## Cathepsin L1 (LOC101086605) in Felis catus [A0A2I2UUI4]

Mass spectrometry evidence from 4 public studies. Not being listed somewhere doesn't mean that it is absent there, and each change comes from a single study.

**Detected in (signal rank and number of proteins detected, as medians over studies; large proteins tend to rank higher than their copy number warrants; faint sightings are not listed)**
oocytes	rank 420 of 3200 (1 study)
blood serum	rank 800 of 1600 (1 study)
brain	rank 920 of 1300 (1 study)
renal cortex	rank 1800 of 2600 (1 study)